Title: FHL3 Four and a half LIM domains 3 in Chlorocebus sabaeus

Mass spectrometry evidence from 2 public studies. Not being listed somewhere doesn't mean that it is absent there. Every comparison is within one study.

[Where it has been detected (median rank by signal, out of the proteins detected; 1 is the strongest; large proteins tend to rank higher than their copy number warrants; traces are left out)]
* COS-7 cells	rank 3400 of 7900 (1 study)
* Vero E6 cells (Chlorocebus sabaeus with Severe acute respiratory syndrome coronavirus 2)	rank 3900 of 6100 (1 study)
* Vero E6 cells	rank 4100 of 6100 (1 study)